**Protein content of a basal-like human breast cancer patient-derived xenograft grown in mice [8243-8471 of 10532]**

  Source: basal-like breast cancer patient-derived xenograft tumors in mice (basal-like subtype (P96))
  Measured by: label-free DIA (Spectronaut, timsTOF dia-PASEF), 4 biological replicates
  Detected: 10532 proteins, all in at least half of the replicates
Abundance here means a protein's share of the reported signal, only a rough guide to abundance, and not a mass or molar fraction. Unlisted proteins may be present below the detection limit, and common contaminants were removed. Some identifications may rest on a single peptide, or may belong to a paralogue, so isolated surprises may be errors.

  ABHD6 [Q9BV23] from Homo sapiens; 3.5 ppm
  CUEDC1 [Q9NWM3] from Homo sapiens; 3.5 ppm
  Aldh1l2 [Q8K009] from Mus musculus; 3.5 ppm
  AMACR [Q9UHK6] from Homo sapiens; 3.5 ppm
  WDR76 [Q9H967] from Homo sapiens; 3.5 ppm
  Hspa12b [Q9CZJ2] from Mus musculus; 3.5 ppm
  Rab3gap2 [Q8BMG7] from Mus musculus; 3.5 ppm
  Ppm1f [Q8CGA0] from Mus musculus; 3.5 ppm
  SMPD2 [O60906] from Homo sapiens; 3.5 ppm
  ATP11C [Q8NB49] from Homo sapiens; 3.5 ppm
  Lpxn [Q99N69] from Mus musculus; 3.5 ppm
  Zw10 [O54692] from Mus musculus; 3.5 ppm
  Dctn1 [O08788] from Mus musculus; 3.5 ppm
  RTL8A [Q9BWD3] from Homo sapiens; 3.5 ppm
  Ntpcr [Q9CQA9] from Mus musculus; 3.5 ppm
  Rcn2 [Q8BP92] from Mus musculus; 3.5 ppm
  Ppp1r21 [Q3TDD9] from Mus musculus; 3.5 ppm
  RAD54B [Q9Y620] from Homo sapiens; 3.5 ppm
  CRYBG3 [Q68DQ2] from Homo sapiens; 3.5 ppm, seen in 3 of 4
  Ubl4a [P21126] from Mus musculus; 3.5 ppm
  Tsr1 [Q5SWD9] from Mus musculus; 3.5 ppm
  PLIN4 [Q96Q06] from Homo sapiens; 3.5 ppm
  Msra [Q9D6Y7] from Mus musculus; 3.5 ppm
  RPP21 [Q9H633] from Homo sapiens; 3.5 ppm
  RNF220 [Q5VTB9] from Homo sapiens; 3.5 ppm
  Pecam1 [Q08481] from Mus musculus; 3.5 ppm
  DCAF15 [Q66K64] from Homo sapiens; 3.5 ppm
  TNFAIP3 [P21580] from Homo sapiens; 3.5 ppm
  Stxbp2 [Q64324] from Mus musculus; 3.5 ppm
  KANSL1 [Q7Z3B3] from Homo sapiens; 3.5 ppm
  PMM1 [Q92871] from Homo sapiens; 3.5 ppm
  Rgs10 [Q9CQE5] from Mus musculus; 3.5 ppm
  FAM120A [Q6A0A9] from Mus musculus; 3.5 ppm
  ASPN [Q9BXN1] from Homo sapiens; 3.5 ppm
  Fcn1 [O70165] from Mus musculus; 3.5 ppm
  Cd63 [P41731] from Mus musculus; 3.5 ppm
  RAB20 [Q9NX57] from Homo sapiens; 3.5 ppm
  PLXNA2 [O75051] from Homo sapiens; 3.4 ppm
  LTBP3 [Q9NS15] from Homo sapiens; 3.4 ppm
  Tax1bp3 [Q9DBG9] from Mus musculus; 3.4 ppm
  INO80E [Q8NBZ0] from Homo sapiens; 3.4 ppm
  ADAM32 [Q8TC27] from Homo sapiens; 3.4 ppm
  CNOT8 [Q9UFF9] from Homo sapiens; 3.4 ppm
  Cox6b1 [P56391] from Mus musculus; 3.4 ppm
  SLC35E2B [P0CK96] from Homo sapiens; 3.4 ppm
  WWTR1 [Q9GZV5] from Homo sapiens; 3.4 ppm
  FAM199X [Q6PEV8] from Homo sapiens; 3.4 ppm
  CHTF8 [P0CG13] from Homo sapiens; 3.4 ppm
  CCNB2 [O95067] from Homo sapiens; 3.4 ppm
  Erbin [Q80TH2] from Mus musculus; 3.4 ppm
  GALNT4 [Q8N4A0] from Homo sapiens; 3.4 ppm
  Cmtr1 [Q9DBC3] from Mus musculus; 3.4 ppm
  Noxa1 [Q8CJ00] from Mus musculus; 3.4 ppm, seen in 3 of 4
  SENP6 [Q9GZR1] from Homo sapiens; 3.4 ppm
  SLC6A9 [P48067] from Homo sapiens; 3.4 ppm, seen in 3 of 4
  ERGIC2 [Q96RQ1] from Homo sapiens; 3.4 ppm
  Ripk1 [Q60855] from Mus musculus; 3.4 ppm
  Snx8 [Q8CFD4] from Mus musculus; 3.4 ppm
  ENOSF1 [Q7L5Y1] from Homo sapiens; 3.4 ppm
  Rabggta [Q9JHK4] from Mus musculus; 3.4 ppm
  Eng [Q63961] from Mus musculus; 3.4 ppm
  Nup214 [Q80U93] from Mus musculus; 3.4 ppm
  LYRM1 [O43325] from Homo sapiens; 3.4 ppm
  PCDHB6 [Q9Y5E3] from Homo sapiens; 3.4 ppm
  Gbp3 [Q61107] from Mus musculus; 3.4 ppm
  LCN2 [P80188] from Homo sapiens; 3.4 ppm
  ARMCX1 [Q9P291] from Homo sapiens; 3.4 ppm
  RPUSD4 [Q96CM3] from Homo sapiens; 3.4 ppm
  SKA1 [Q96BD8] from Homo sapiens; 3.4 ppm
  SERAC1 [Q96JX3] from Homo sapiens; 3.4 ppm
  Psmb3 [Q9R1P1] from Mus musculus; 3.4 ppm
  Rpa3 [Q9CQ71] from Mus musculus; 3.4 ppm
  Mcm6 [P97311] from Mus musculus; 3.4 ppm
  FNDC1 [Q4ZHG4] from Homo sapiens; 3.4 ppm
  BLZF1 [Q9H2G9] from Homo sapiens; 3.4 ppm
  ZNF618 [Q5T7W0] from Homo sapiens; 3.4 ppm
  Cdk17 [Q8K0D0] from Mus musculus; 3.4 ppm
  Oasl2 [Q9Z2F2] from Mus musculus; 3.4 ppm
  Lnpep [Q8C129] from Mus musculus; 3.4 ppm
  PITX1 [P78337] from Homo sapiens; 3.4 ppm
  Ciapin1 [Q8WTY4] from Mus musculus; 3.4 ppm
  Rbm26 [Q6NZN0] from Mus musculus; 3.4 ppm
  CENPE [Q02224] from Homo sapiens; 3.4 ppm
  Epn1 [Q80VP1] from Mus musculus; 3.4 ppm
  Umps [P13439] from Mus musculus; 3.4 ppm
  SULT2B1 [O00204] from Homo sapiens; 3.4 ppm
  Padi2 [Q08642] from Mus musculus; 3.4 ppm
  KCNK5 [O95279] from Homo sapiens; 3.4 ppm
  FUOM [A2VDF0] from Homo sapiens; 3.4 ppm
  EPC2 [Q52LR7] from Homo sapiens; 3.4 ppm
  ECD [O95905] from Homo sapiens; 3.4 ppm
  Mfn1 [Q811U4] from Mus musculus; 3.4 ppm
  Rftn1 [Q6A0D4] from Mus musculus; 3.4 ppm
  GPC4 [O75487] from Homo sapiens; 3.4 ppm
  CDKN1B [P46527] from Homo sapiens; 3.4 ppm
  Rbm12 [Q8R4X3] from Mus musculus; 3.4 ppm
  Mamdc2 [Q8CG85] from Mus musculus; 3.4 ppm
  FNBP1 [Q96RU3] from Homo sapiens; 3.4 ppm
  H1-5 [P43276] from Mus musculus; 3.3 ppm
  Tusc1 [Q673H1] from Mus musculus; 3.3 ppm
  Erc1 [Q99MI1] from Mus musculus; 3.3 ppm
  NAA16 [Q6N069] from Homo sapiens; 3.3 ppm
  Amdhd2 [Q8JZV7] from Mus musculus; 3.3 ppm
  Triobp [Q99KW3] from Mus musculus; 3.3 ppm
  RPAP2 [Q8IXW5] from Homo sapiens; 3.3 ppm
  Lactb2 [Q99KR3] from Mus musculus; 3.3 ppm
  TMEM62 [Q0P6H9] from Homo sapiens; 3.3 ppm
  Alyref [O08583] from Mus musculus; 3.3 ppm
  Manba [Q8K2I4] from Mus musculus; 3.3 ppm
  Cox7a1 [P56392] from Mus musculus; 3.3 ppm
  Elp1 [Q7TT37] from Mus musculus; 3.3 ppm
  Ehbp1l1 [Q99MS7] from Mus musculus; 3.3 ppm
  FNDC3B [Q53EP0] from Homo sapiens; 3.3 ppm
  GRB14 [Q14449] from Homo sapiens; 3.3 ppm
  Tmem214 [Q8BM55] from Mus musculus; 3.3 ppm
  Parp14 [Q2EMV9] from Mus musculus; 3.3 ppm
  Klf13 [Q9JJZ6] from Mus musculus; 3.3 ppm
  TMPPE [Q6ZT21] from Homo sapiens; 3.3 ppm
  RNF126 [Q9BV68] from Homo sapiens; 3.3 ppm
  Epdr1 [Q99M71] from Mus musculus; 3.3 ppm
  MTMR10 [Q9NXD2] from Homo sapiens; 3.3 ppm
  FCF1 [Q9Y324] from Homo sapiens; 3.3 ppm
  Cpt1a [P97742] from Mus musculus; 3.3 ppm
  FOXO4 [P98177] from Homo sapiens; 3.3 ppm
  CDC25C [P30307] from Homo sapiens; 3.3 ppm
  GMPR [P36959] from Homo sapiens; 3.3 ppm
  HERC5 [Q9UII4] from Homo sapiens; 3.3 ppm
  LGALS9 [O00182] from Homo sapiens; 3.3 ppm, seen in 3 of 4
  Gga1 [Q8R0H9] from Mus musculus; 3.3 ppm
  Inhba [Q04998] from Mus musculus; 3.3 ppm
  Pcmt1 [P23506] from Mus musculus; 3.3 ppm
  Smc4 [Q8CG47] from Mus musculus; 3.3 ppm
  Sh3pxd2a [O89032] from Mus musculus; 3.3 ppm, seen in 3 of 4
  STARD13 [Q9Y3M8] from Homo sapiens; 3.3 ppm
  Cdc5l [Q6A068] from Mus musculus; 3.3 ppm
  APOE [P02649] from Homo sapiens; 3.3 ppm
  CELSR1 [Q9NYQ6] from Homo sapiens; 3.3 ppm
  Spats2 [Q8K1N4] from Mus musculus; 3.3 ppm
  Ncapd3 [Q6ZQK0] from Mus musculus; 3.3 ppm
  HPS5 [Q9UPZ3] from Homo sapiens; 3.3 ppm
  Xpo5 [Q924C1] from Mus musculus; 3.3 ppm
  Gna11 [P21278] from Mus musculus; 3.3 ppm
  Ptk7 [Q8BKG3] from Mus musculus; 3.3 ppm
  POM121B [A6NF01] from Homo sapiens; 3.3 ppm
  RHBDD1 [Q8TEB9] from Homo sapiens; 3.3 ppm
  Plp2 [Q9R1Q7] from Mus musculus; 3.3 ppm, seen in 3 of 4
  AGTPBP1 [Q9UPW5] from Homo sapiens; 3.3 ppm
  ATRIP [Q8WXE1] from Homo sapiens; 3.2 ppm
  CDC7 [O00311] from Homo sapiens; 3.2 ppm
  Cse1l [Q9ERK4] from Mus musculus; 3.2 ppm
  PLEK2 [Q9NYT0] from Homo sapiens; 3.2 ppm
  C11orf52 [Q96A22] from Homo sapiens; 3.2 ppm
  FGGY [Q96C11] from Homo sapiens; 3.2 ppm
  Ubxn4 [Q8VCH8] from Mus musculus; 3.2 ppm
  FMN1 [Q68DA7] from Homo sapiens; 3.2 ppm
  Bloc1s3 [Q5U5M8] from Mus musculus; 3.2 ppm
  ITGB2 [P05107] from Homo sapiens; 3.2 ppm
  NUDT4B [A0A024RBG1] from Homo sapiens; 3.2 ppm
  EBAG9 [O00559] from Homo sapiens; 3.2 ppm
  Ankrd44 [B2RXR6] from Mus musculus; 3.2 ppm
  Ndufaf2 [Q59J78] from Mus musculus; 3.2 ppm
  Timm29 [Q8BGX2] from Mus musculus; 3.2 ppm
  Cdc42bpb [Q7TT50] from Mus musculus; 3.2 ppm
  GPC1 [P35052] from Homo sapiens; 3.2 ppm
  SHKBP1 [Q8TBC3] from Homo sapiens; 3.2 ppm
  Pitpna [P53810] from Mus musculus; 3.2 ppm
  Galm [Q8K157] from Mus musculus; 3.2 ppm
  NHS [Q6T4R5] from Homo sapiens; 3.2 ppm
  Rtcb [Q99LF4] from Mus musculus; 3.2 ppm
  AP4E1 [Q9UPM8] from Homo sapiens; 3.2 ppm
  Mapk13 [Q9Z1B7] from Mus musculus; 3.2 ppm
  ABRAXAS1 [Q6UWZ7] from Homo sapiens; 3.2 ppm
  Fech [P22315] from Mus musculus; 3.2 ppm
  Tnrc6b [Q8BKI2] from Mus musculus; 3.2 ppm
  MPND [Q8N594] from Homo sapiens; 3.2 ppm
  TNFAIP2 [Q03169] from Homo sapiens; 3.2 ppm
  Gigyf2 [Q6Y7W8] from Mus musculus; 3.2 ppm
  MTERF2 [Q49AM1] from Homo sapiens; 3.2 ppm
  Wdr77 [Q99J09] from Mus musculus; 3.2 ppm
  RELL1 [Q8IUW5] from Homo sapiens; 3.2 ppm
  OSCP1 [Q8WVF1] from Homo sapiens; 3.2 ppm
  Vps13b [Q80TY5] from Mus musculus; 3.2 ppm
  MT-CO3 [P00414] from Homo sapiens; 3.2 ppm
  C5orf24 [Q7Z6I8] from Homo sapiens; 3.2 ppm
  ACBD7 [Q8N6N7] from Homo sapiens; 3.2 ppm
  Mvd [Q99JF5] from Mus musculus; 3.2 ppm
  Parp1 [P11103] from Mus musculus; 3.2 ppm
  ZDHHC5 [Q9C0B5] from Homo sapiens; 3.2 ppm
  SNX22 [Q96L94] from Homo sapiens; 3.2 ppm
  ARSB [P15848] from Homo sapiens; 3.2 ppm
  PGBD5 [Q8N414] from Homo sapiens; 3.1 ppm
  Cd34 [Q64314] from Mus musculus; 3.1 ppm
  Scamp1 [Q8K021] from Mus musculus; 3.1 ppm
  Irf3 [P70671] from Mus musculus; 3.1 ppm
  Ehd3 [Q9QXY6] from Mus musculus; 3.1 ppm
  TMCO4 [Q5TGY1] from Homo sapiens; 3.1 ppm
  Mia3 [Q8BI84] from Mus musculus; 3.1 ppm
  Pde4d [Q01063] from Mus musculus; 3.1 ppm
  Actr10 [Q9QZB7] from Mus musculus; 3.1 ppm
  Sf3b5 [Q923D4] from Mus musculus; 3.1 ppm
  Smchd1 [Q6P5D8] from Mus musculus; 3.1 ppm
  Cox7a2l [Q61387] from Mus musculus; 3.1 ppm
  TMEM230 [Q96A57] from Homo sapiens; 3.1 ppm
  PCCA [P05165] from Homo sapiens; 3.1 ppm
  FNDC3A [Q9Y2H6] from Homo sapiens; 3.1 ppm
  CRPPA [A4D126] from Homo sapiens; 3.1 ppm
  Igsf10 [Q3V1M1] from Mus musculus; 3.1 ppm
  PPTC7 [Q8NI37] from Homo sapiens; 3.1 ppm
  CCDC28A [Q8IWP9] from Homo sapiens; 3.1 ppm
  Kdm3b [Q6ZPY7] from Mus musculus; 3.1 ppm
  SLC25A26 [Q70HW3] from Homo sapiens; 3.1 ppm
  AKTIP [Q9H8T0] from Homo sapiens; 3.1 ppm
  AFAP1L2 [Q8N4X5] from Homo sapiens; 3.1 ppm
  IQCE [Q6IPM2] from Homo sapiens; 3.1 ppm
  SNX24 [Q9Y343] from Homo sapiens; 3.1 ppm
  Ptgfrn [Q9WV91] from Mus musculus; 3.1 ppm
  SLC6A14 [Q9UN76] from Homo sapiens; 3.1 ppm
  ARID1B [Q8NFD5] from Homo sapiens; 3.1 ppm
  MAP3K8 [P41279] from Homo sapiens; 3.1 ppm, seen in 3 of 4
  CGREF1 [Q99674] from Homo sapiens; 3.1 ppm
  RASSF5 [Q8WWW0] from Homo sapiens; 3.1 ppm
  Scfd1 [Q8BRF7] from Mus musculus; 3.1 ppm
  SRRD [Q9UH36] from Homo sapiens; 3.1 ppm
  Zfand6 [Q9DCH6] from Mus musculus; 3.1 ppm
  Apobr [Q8VBT6] from Mus musculus; 3.1 ppm
  Dctn4 [Q8CBY8] from Mus musculus; 3.1 ppm
  Plaat3 [Q8R3U1] from Mus musculus; 3.1 ppm
  Nup93 [Q8BJ71] from Mus musculus; 3.1 ppm
  SLC15A2 [Q16348] from Homo sapiens; 3.1 ppm